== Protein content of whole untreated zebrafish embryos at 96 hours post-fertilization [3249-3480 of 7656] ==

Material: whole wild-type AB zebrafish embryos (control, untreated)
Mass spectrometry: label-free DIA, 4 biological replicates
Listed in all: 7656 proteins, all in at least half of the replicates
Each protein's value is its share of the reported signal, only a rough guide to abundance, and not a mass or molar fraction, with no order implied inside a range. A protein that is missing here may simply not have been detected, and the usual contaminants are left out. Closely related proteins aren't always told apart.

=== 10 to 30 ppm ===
{"symbol": "abcb7", "protein name": "Iron-sulfur clusters transporter ABCB7, mitochondrial"}
{"symbol": "abhd12", "protein name": "Lysophosphatidylserine lipase ABHD12"}
{"symbol": "abhd14a", "protein name": "Protein ABHD14A"}
{"symbol": "acinus", "protein name": "Apoptotic chromatin condensation inducer 1b"}
{"symbol": "adarb1b", "protein name": "Double-stranded RNA-specific editase 1 isoform X1"}
{"symbol": "adrbk2", "protein name": "G protein-coupled receptor kinase"}
{"symbol": "amdhd2", "protein name": "N-acetylglucosamine-6-phosphate deacetylase"}
{"symbol": "ank3a", "protein name": "Ankyrin-3 isoform X1"}
{"symbol": "ap3b1", "protein name": "AP-3 complex subunit beta"}
{"symbol": "armc8", "protein name": "Armadillo repeat-containing protein 8"}
{"symbol": "atp6ap1a", "protein name": "ATPase H+-transporting accessory protein 1a"}
{"symbol": "bat3", "protein name": "BCL2-associated athanogene 6"}
{"symbol": "bbs2", "protein name": "BBSome complex member BBS2"}
{"symbol": "bcmo1", "protein name": "Beta-carotene 15,15'-monooxygenase 1"}
{"symbol": "brp44", "protein name": "Mitochondrial pyruvate carrier"}
{"symbol": "c3b.1", "protein name": "Complement component c3b, tandem duplicate 2 isoform X1"}
{"symbol": "cald1b", "protein name": "Caldesmon isoform X1"}
{"symbol": "camk2d2", "protein name": "Calcium/calmodulin-dependent protein kinase type II delta 2 chain"}
{"symbol": "casc4", "protein name": "Cancer susceptibility candidate 4"}
{"symbol": "cb216", "protein name": "Serpin H1 precursor"}
{"symbol": "cb376", "protein name": "Serine peptidase inhibitor, Kunitz type 1 a"}
{"symbol": "cb554", "protein name": "Lactoylglutathione lyase"}
{"symbol": "cbx1", "protein name": "Chromobox homolog 1a (HP1 beta homolog Drosophila)"}
{"symbol": "ccar2", "protein name": "Cell cycle and apoptosis regulator protein 2 isoform X1"}
{"symbol": "ccdc22", "protein name": "Coiled-coil domain-containing protein 22"}
{"symbol": "cdh13", "protein name": "Cadherin-13 isoform X1"}
{"symbol": "cdkrap3", "protein name": "CDK5 regulatory subunit-associated protein 3"}
{"symbol": "celf5a", "protein name": "CUGBP Elav-like family member 5 isoform X1"}
{"symbol": "cgi100", "protein name": "Transmembrane emp24 domain-containing protein 5 precursor"}
{"symbol": "CH211-51H4.1", "protein name": "F-box-like/WD repeat-containing protein TBL1XR1 isoform X1"}
{"symbol": "chchd6a", "protein name": "MICOS complex subunit mic25a"}
{"symbol": "chd1l", "protein name": "Chromodomain-helicase-DNA-binding protein 1-like"}
{"symbol": "chl1b", "protein name": "Cell adhesion molecule L1-like b"}
{"symbol": "chmp4b", "protein name": "Charged multivesicular body protein 4b"}
{"symbol": "clpxa", "protein name": "ATP-dependent Clp protease ATP-binding subunit clpX-like, mitochondrial isoform X1"}
{"symbol": "cnot10", "protein name": "CCR4-NOT transcription complex subunit 10"}
{"symbol": "coro6", "protein name": "Coronin"}
{"symbol": "cpeb4", "protein name": "Cytoplasmic polyadenylation element-binding protein 4"}
{"symbol": "cpsf1", "protein name": "Cleavage and polyadenylation specificity factor subunit 1"}
{"symbol": "cpt1cb", "protein name": "carnitine O-palmitoyltransferase"}
{"symbol": "cwc22", "protein name": "Pre-mRNA-splicing factor CWC22 homolog"}
{"symbol": "dicer1", "protein name": "Endoribonuclease Dicer"}
{"symbol": "dis3", "protein name": "DIS3 exosome endoribonuclease and 3'-5' exoribonuclease"}
{"symbol": "DKEY-226M8.1", "protein name": "Novel protein (Zgc:103692)"}
{"symbol": "dnajc5ab", "protein name": "DnaJ (Hsp40) homolog, subfamily C, member 5ab"}
{"symbol": "dnm1a", "protein name": "dynamin GTPase"}
{"symbol": "edc3", "protein name": "Enhancer of mRNA-decapping protein 3"}
{"symbol": "eef1e1", "protein name": "Eukaryotic translation elongation factor 1 epsilon-1"}
{"symbol": "engase", "protein name": "Cytosolic endo-beta-N-acetylglucosaminidase"}
{"symbol": "epn2", "protein name": "Epsin 2"}
{"symbol": "fa20g08", "protein name": "Acyl-Coenzyme A-binding domain-containing 3"}
{"symbol": "fa94d03", "protein name": "Membrane-associated progesterone receptor component 1"}
{"symbol": "fa99g08", "protein name": "Carboxypeptidase N catalytic chain precursor"}
{"symbol": "fam76b", "protein name": "Protein FAM76B"}
{"symbol": "fb60a10", "protein name": "NADPH--cytochrome P450 reductase"}
{"symbol": "fc23d02", "protein name": "Polypeptide N-acetylgalactosaminyltransferase"}
{"symbol": "fd02e01", "protein name": "Beta-parvin"}
{"symbol": "fe38f01", "protein name": "Golgi-associated PDZ and coiled-coil motif-containing"}
{"symbol": "fi17h06", "protein name": "hexokinase"}
{"symbol": "fi29e01", "protein name": "Pre-B-cell leukemia homeobox 1 isoform X1"}
{"symbol": "foxp4", "protein name": "Forkhead box protein P4 isoform X1"}
{"symbol": "ftsh1", "protein name": "ATP-dependent zinc metalloprotease YME1L1"}
{"symbol": "hao2", "protein name": "Hydroxyacid oxidase 2 isoform X1"}
{"symbol": "hic2", "protein name": "Hypermethylated in cancer 2 protein"}
{"symbol": "hint1", "protein name": "Histidine triad nucleotide-binding protein 1"}
{"symbol": "iba57", "protein name": "Iron-sulfur cluster assembly factor IBA57, mitochondrial"}
{"symbol": "id:ibd1344", "protein name": "Hypoxanthine phosphoribosyltransferase"}
{"symbol": "im:6906298", "protein name": "Si:dkey-251i10.2"}
{"symbol": "im:7149218", "protein name": "RRP12-like protein"}
{"symbol": "im:7149538", "protein name": "Condensin complex subunit 3"}
{"symbol": "kctd15l", "protein name": "BTB/POZ domain-containing protein kctd15-like"}
{"symbol": "kdm4aa", "protein name": "[histone H3]-trimethyl-L-lysine(9) demethylase"}
{"symbol": "kif1aa", "protein name": "Kinesin-like protein KIF1A isoform X1"}
{"symbol": "lims1", "protein name": "LIM domain-containing protein"}
{"symbol": "llgl1", "protein name": "Lethal(2) giant larvae protein homolog 1 isoform X1"}
{"symbol": "LOC100330978", "protein name": "Titin isoform X1"}
{"symbol": "LOC100538023", "protein name": "Zona pellucida sperm-binding protein 1/4 Ig-like domain-containing protein"}
{"symbol": "LOC110440161", "protein name": "Uncharacterized protein LOC110440161"}
{"symbol": "LOC110440170", "protein name": "Protein quaking-like isoform X1"}
{"symbol": "lppr3a", "protein name": "Phospholipid phosphatase-related 3a"}
{"symbol": "lrrc57", "protein name": "Leucine-rich repeat-containing protein 57"}
{"symbol": "lsm2", "protein name": "U6 snRNA-associated Sm-like protein LSm2"}
{"symbol": "luc7l", "protein name": "RNA-binding protein Luc7-like 1 isoform X1"}
{"symbol": "mak16", "protein name": "Protein MAK16 homolog"}
{"symbol": "map7d1b", "protein name": "MAP7 domain containing 1 isoform X1"}
{"symbol": "mdn1", "protein name": "Midasin"}
{"symbol": "mettl3", "protein name": "N(6)-adenosine-methyltransferase subunit METTL3"}
{"symbol": "mgea5", "protein name": "O-GlcNAcase"}
{"symbol": "mobkl3", "protein name": "MOB family member 4, phocein"}
{"symbol": "mov10a", "protein name": "RNA helicase"}
{"symbol": "mrpl15", "protein name": "Large ribosomal subunit protein uL15m"}
{"symbol": "MSF", "protein name": "MLL septin-like fusion"}
{"symbol": "myo18ab", "protein name": "Unconventional myosin-XVIIIa isoform X1"}
{"symbol": "myo6b", "protein name": "Unconventional myosin-VI"}
{"symbol": "myot", "protein name": "Myotilin isoform X1"}
{"symbol": "nansb", "protein name": "N-acetylneuraminate-9-phosphate synthase"}
{"symbol": "ndrg3a", "protein name": "Ndrg family member 3a isoform X1"}
{"symbol": "nfasca", "protein name": "Neurofascin isoform X1"}
{"symbol": "nifk", "protein name": "MKI67 FHA domain-interacting nucleolar phosphoprotein"}
{"symbol": "nrcama", "protein name": "Neuronal cell adhesion molecule isoform X1"}
{"symbol": "ntmt1", "protein name": "N-terminal Xaa-Pro-Lys N-methyltransferase 1"}
{"symbol": "nxf1", "protein name": "Nuclear RNA export factor 1"}
{"symbol": "ogn", "protein name": "Mimecan precursor"}
{"symbol": "osgep", "protein name": "tRNA N6-adenosine threonylcarbamoyltransferase"}
{"symbol": "otub1l", "protein name": "Ubiquitin thioesterase"}
{"symbol": "oxr1a", "protein name": "Oxidation resistance protein 1 isoform X1"}
{"symbol": "paf1", "protein name": "RNA polymerase II-associated factor 1 homolog"}
{"symbol": "papola", "protein name": "polynucleotide adenylyltransferase"}
{"symbol": "pcyox1l", "protein name": "Prenylcysteine oxidase-like"}
{"symbol": "pdc2", "protein name": "Phosducin 2"}
{"symbol": "pdcd10a", "protein name": "Programmed cell death protein 10-A"}
{"symbol": "phf10", "protein name": "PHD finger protein 10"}
{"symbol": "pla2r1", "protein name": "Secretory phospholipase A2 receptor"}
{"symbol": "pp2cb", "protein name": "Protein phosphatase 1B"}
{"symbol": "pphln1", "protein name": "Periphilin-1 isoform X1"}
{"symbol": "ppp1r14b", "protein name": "Ppp1r14b protein"}
{"symbol": "ppp2r5b", "protein name": "Serine/threonine protein phosphatase 2A regulatory subunit"}
{"symbol": "prkcea", "protein name": "Protein kinase C"}
{"symbol": "prpf38b", "protein name": "Pre-mRNA-splicing factor 38B"}
{"symbol": "prr12a", "protein name": "Proline-rich 12a"}
{"symbol": "prrx1", "protein name": "Paired mesoderm homeobox protein 1 isoform X2"}
{"symbol": "rab32", "protein name": "Ras-related protein Rab"}
{"symbol": "rab3a", "protein name": "Ras-related protein Rab-3"}
{"symbol": "rab4a", "protein name": "Ras-related protein Rab-4A"}
{"symbol": "rab8", "protein name": "RAB8A, member RAS oncogene family"}
{"symbol": "rac3b", "protein name": "Rac family small GTPase 3b"}
{"symbol": "rbfox1l", "protein name": "RNA binding protein fox-1 homolog 1-like"}
{"symbol": "rbm14b", "protein name": "RNA binding motif protein 14 isoform X1"}
{"symbol": "rbm15", "protein name": "RNA-binding motif protein 15"}
{"symbol": "rc3h1b", "protein name": "RING-type E3 ubiquitin transferase"}
{"symbol": "rfx3", "protein name": "Transcription factor RFX3"}
{"symbol": "sb:cb42", "protein name": "WD repeat domain 3"}
{"symbol": "sec22ba", "protein name": "Vesicle-trafficking protein SEC22b-A"}
{"symbol": "selenoi", "protein name": "Ethanolaminephosphotransferase 1"}
{"symbol": "sfrs10", "protein name": "Splicing factor, arginine/serine-rich, 10"}
{"symbol": "sgca", "protein name": "Alpha-sarcoglycan"}
{"symbol": "si:ch1073-13h15.3", "protein name": "All-trans-retinol 13,14-reductase"}
{"symbol": "si:ch211-117l16.3", "protein name": "39S ribosomal protein S18a, mitochondrial"}
{"symbol": "si:ch211-129n15.3", "protein name": "ADNP homeobox 2b"}
{"symbol": "si:ch211-262e15.1", "protein name": "Forkhead box protein K2"}
{"symbol": "si:ch211-264f5.6", "protein name": "Carcinoembryonic antigen-related cell adhesion molecule 5 isoform X1"}
{"symbol": "si:ch211-71n6.4", "protein name": "Carboxylic ester hydrolase"}
{"symbol": "si:dkey-102c8.3", "protein name": "Si:dkey-102c8.3"}
{"symbol": "si:dkey-7b17.2", "protein name": "FinTRIM family, member 83"}
{"symbol": "si:dkey-81b15.3", "protein name": "ArfGAP with SH3 domain, ankyrin repeat and PH domain 2b"}
{"symbol": "si:dz211o13.10", "protein name": "Thymidylyltransferase"}
{"symbol": "si:rp71-45k5.4", "protein name": "Proteasome subunit alpha type"}
{"symbol": "skic3", "protein name": "Tetratricopeptide repeat domain 37"}
{"symbol": "slc25a1b", "protein name": "Tricarboxylate transport protein B, mitochondrial"}
{"symbol": "slc2a11b", "protein name": "Solute carrier family 2 (Facilitated glucose transporter), member 11b isoform X1"}
{"symbol": "slc44a1a", "protein name": "Choline transporter-like protein"}
{"symbol": "smarcd3a", "protein name": "SWI/SNF-related matrix-associated actin-dependent regulator of chromatin subfamily D member 3 isoform X1"}
{"symbol": "smg1", "protein name": "Serine/threonine-protein kinase SMG1"}
{"symbol": "smg7", "protein name": "Nonsense-mediated mRNA decay factor SMG7"}
{"symbol": "smpd4", "protein name": "Sphingomyelin phosphodiesterase 4"}
{"symbol": "STAT", "protein name": "Signal transducer and activator of transcription"}
{"symbol": "stx12l", "protein name": "Syntaxin 12,-like"}
{"symbol": "syne2b", "protein name": "Nesprin-2 isoform X1"}
{"symbol": "szrd1", "protein name": "SUZ RNA-binding domain-containing"}
{"symbol": "tarbp2", "protein name": "RISC-loading complex subunit tarbp2"}
{"symbol": "tbc1d4", "protein name": "TBC1 domain family member 4 isoform X1"}
{"symbol": "thbs1b", "protein name": "Thrombospondin 1b"}
{"symbol": "tial1", "protein name": "Nucleolysin TIAR isoform X1"}
{"symbol": "tjp1a", "protein name": "Tight junction protein ZO-1 isoform X1"}
{"symbol": "tmx3b", "protein name": "Protein disulfide-isomerase TMX3 precursor"}
{"symbol": "trim33", "protein name": "E3 ubiquitin-protein ligase TRIM33"}
{"symbol": "trub1", "protein name": "tRNA pseudouridine(55) synthase"}
{"symbol": "uacab", "protein name": "Uveal autoantigen with coiled-coil domains and ankyrin repeats b"}
{"symbol": "uba3", "protein name": "NEDD8-activating enzyme E1 catalytic subunit"}
{"symbol": "ufl1", "protein name": "E3 UFM1-protein ligase 1"}
{"symbol": "ugp2a", "protein name": "UTP--glucose-1-phosphate uridylyltransferase"}
{"symbol": "vmo1b", "protein name": "Vitelline membrane outer layer 1 homolog b"}
{"symbol": "wdfy3", "protein name": "WD repeat and FYVE domain-containing protein 3 isoform X1"}
{"symbol": "wdhd1", "protein name": "WD repeat and HMG-box DNA-binding protein 1 isoform X1"}
{"symbol": "wdr18", "protein name": "WD repeat-containing protein 18"}
{"symbol": "wdr82", "protein name": "WD repeat-containing protein 82"}
{"symbol": "wu:fb24e01", "protein name": "Proline dehydrogenase"}
{"symbol": "wu:fb26d02", "protein name": "Group XIIB secretory phospholipase A2-like protein isoform X1"}
{"symbol": "wu:fb55f12", "protein name": "Protein kinase, cAMP-dependent, regulatory, type II, alpha A"}
{"symbol": "wu:fb94g06", "protein name": "AP complex subunit sigma"}
{"symbol": "wu:fb98d04", "protein name": "Huntingtin-interacting protein 1"}
{"symbol": "wu:fc54e03", "protein name": "Golgi integral membrane protein 4"}
{"symbol": "wu:fe48a12", "protein name": "ADP-sugar pyrophosphatase"}
{"symbol": "wu:fi30c11", "protein name": "RAB41, member RAS oncogene family"}
{"symbol": "wu:fi43b02", "protein name": "Nucleolar protein 6"}
{"symbol": "wu:fk47f04", "protein name": "WD repeat domain 5"}
{"symbol": "wu:fq09a05", "protein name": "Crystallin, zeta (quinone reductase)"}
{"symbol": "xpo1b", "protein name": "Exportin 1 (CRM1 homolog, yeast) b"}
{"symbol": "ykt6", "protein name": "Synaptobrevin homolog YKT6"}
{"symbol": "zfhx3", "protein name": "Zinc finger homeobox 3"}
{"symbol": "zFMR1", "protein name": "KH domain containing RNA-binding protein FMR1"}
{"symbol": "zgc:100926", "protein name": "Inositol-1-monophosphatase"}
{"symbol": "zgc:101030", "protein name": "ADP-ribosylation factor"}
{"symbol": "zgc:101540", "protein name": "Very long-chain acyl-CoA synthetase"}
{"symbol": "zgc:101761", "protein name": "Guanine nucleotide-binding protein (G protein), alpha 11b (Gq class)"}
{"symbol": "zgc:103445", "protein name": "RALY heterogeneous nuclear ribonucleoprotein"}
{"symbol": "zgc:110017", "protein name": "Golgi apparatus membrane protein TVP23 homolog"}
{"symbol": "zgc:110023", "protein name": "Serine/arginine repetitive matrix 2"}
{"symbol": "zgc:110112", "protein name": "Tether containing UBX domain for GLUT4"}
{"symbol": "zgc:110361", "protein name": "Arhgap1 protein"}
{"symbol": "zgc:112352", "protein name": "Coronin"}
{"symbol": "zgc:136220", "protein name": "BetagammaX-crystallin"}
{"symbol": "zgc:158165", "protein name": "Luc7-like protein 3 isoform 1"}
{"symbol": "zgc:162153", "protein name": "Sphingosine-1-phosphate lyase 1"}
{"symbol": "zgc:165355", "protein name": "Peptidylprolyl isomerase domain and WD repeat-containing protein 1"}
{"symbol": "zgc:175013", "protein name": "Cleavage and polyadenylation factor subunit, homolog (S. cerevisiae)"}
{"symbol": "zgc:55317", "protein name": "ER membrane protein complex subunit 9"}
{"symbol": "zgc:55645", "protein name": "Phosphatidylinositol transfer protein, beta,-like"}
{"symbol": "zgc:56126", "protein name": "Epoxide hydrolase"}
{"symbol": "zgc:56310", "protein name": "Replication protein A 14 kDa subunit"}
{"symbol": "zgc:56473", "protein name": "Eukaryotic translation initiation factor 2B, subunit 3 gamma"}
{"symbol": "zgc:56668", "protein name": "Signal recognition particle 9 kDa protein"}
{"symbol": "zgc:56703", "protein name": "DnaJ (Hsp40) homolog, subfamily C, member 5 gamma a"}
{"symbol": "zgc:63543", "protein name": "Gamma-tubulin complex component"}
{"symbol": "zgc:63554", "protein name": "Ubiquitin-conjugating enzyme E2 J1"}
{"symbol": "zgc:63889", "protein name": "Bystin"}
{"symbol": "zgc:66078", "protein name": "Vacuolar protein sorting-associated protein 28 homolog"}
{"symbol": "zgc:66110", "protein name": "Dihydrolipoamide acetyltransferase component of pyruvate dehydrogenase complex"}
{"symbol": "zgc:66234", "protein name": "Transmembrane 9 superfamily member"}
{"symbol": "zgc:66327", "protein name": "TIP41-like protein"}
{"symbol": "zgc:73210", "protein name": "palmitoyl-protein hydrolase"}
{"symbol": "zgc:73260", "protein name": "Trafficking protein particle complex subunit"}
{"symbol": "zgc:76953", "protein name": "Legumain"}
{"symbol": "zgc:77712", "protein name": "Heterogeneous nuclear ribonucleoprotein H1"}
{"symbol": "zgc:85609", "protein name": "Hyaluronan and proteoglycan link protein 3"}
{"symbol": "zgc:85621", "protein name": "Cartilage associated protein"}
{"symbol": "zgc:91847", "protein name": "Ubiquitin-conjugating enzyme"}
{"symbol": "zgc:91926", "protein name": "ADP-ribosylarginine hydrolase"}
{"symbol": "zgc:92116", "protein name": "small monomeric GTPase"}
{"symbol": "zgc:92184", "protein name": "Uncharacterized protein LOC436616"}
{"symbol": "zgc:92670", "protein name": "Small ribosomal subunit protein mS26"}
{"symbol": "zgc:92804", "protein name": "ADP-ribosylation factor GTPase-activating protein 1"}